== Compounds identified in Meyer lemon peel (Citrus × meyeri) ==

The washed peel of an organically grown Meyer lemon, a lemon–mandarin hybrid, was extracted and analysed by liquid chromatography with tandem mass spectrometry as part of a food survey. Compounds were named by matching fragmentation spectra to public reference libraries, so only a few are listed.

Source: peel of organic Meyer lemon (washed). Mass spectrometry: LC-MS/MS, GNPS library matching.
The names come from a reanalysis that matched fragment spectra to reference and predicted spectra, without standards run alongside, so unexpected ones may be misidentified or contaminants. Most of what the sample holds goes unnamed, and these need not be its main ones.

• 6-Demethoxytangeretin
• 8-Geranylumbelliferone
• Citropten
• Oxypeucedanin
• Tryptophan
• Tyrosine

The matches are dominated by compounds typical of citrus peel oil glands: the polymethoxylated flavone 6-demethoxytangeretin, the coumarins citropten and 8-geranylumbelliferone, and the furanocoumarin oxypeucedanin.